# Chlamydomonas reinhardtii prolycopene isomerase (CHLRE_16g651923v5)

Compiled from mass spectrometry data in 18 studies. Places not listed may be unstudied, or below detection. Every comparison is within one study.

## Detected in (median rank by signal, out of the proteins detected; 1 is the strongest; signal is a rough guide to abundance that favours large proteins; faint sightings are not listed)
- cultured cells | no. 860 of 2700 (16 studies, middle half 690 to 1000)

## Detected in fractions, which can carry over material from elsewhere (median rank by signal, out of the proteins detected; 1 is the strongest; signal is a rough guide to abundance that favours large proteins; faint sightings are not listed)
- cultured cells, thylakoids | no. 570 of 2200 (1 study)

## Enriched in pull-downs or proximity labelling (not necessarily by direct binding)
- uL5c-HA pull-down vs untagged control, both at 25 °C [anti-HA pull-downs of plastid ribosomes (uL5c-HA) from Chlamydomonas reinhardtii CC-1690 cells vs anti-HA pull-downs from Chlamydomonas reinhardtii CC-1690 cells without HA-tagged protein]: quantified only in L5-HA 25C (n=3)
- uL5c-HA pull-down vs untagged control, both after 180 min at 40 °C [anti-HA pull-downs of plastid ribosomes (uL5c-HA) from Chlamydomonas reinhardtii CC-1690 cells vs anti-HA pull-downs from Chlamydomonas reinhardtii CC-1690 cells without HA-tagged protein]: quantified only in L5-HA 180 min heat (n=3)